Endocannabinoid panel in right lung of control rhesus monkeys

Right lung tissue from healthy rhesus monkeys in the control arm of an inhaled-statin study was profiled by targeted LC-MS/MS. The panel measures monoacylglycerols such as 2-arachidonoylglycerol, N-acylethanolamines such as anandamide, and a few related amines and conjugates.

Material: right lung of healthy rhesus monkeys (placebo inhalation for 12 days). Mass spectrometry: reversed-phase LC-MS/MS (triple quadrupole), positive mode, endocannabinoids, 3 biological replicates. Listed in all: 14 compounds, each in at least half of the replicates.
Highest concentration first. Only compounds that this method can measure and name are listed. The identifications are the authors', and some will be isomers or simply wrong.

  MG 18:2
  MG 20:4
  MG 18:1
  NAE 18:0
  Phenylethylamine
  NAE 18:1
  NAE 18:2
  NAE 20:4
  NAE 22:4
  NAGly 18:1
  NAE 22:6
  NAE 20:3
  NAE 18:3
  PGF2a-EA

The three monoacylglycerols dominate, with MG 18:2 highest.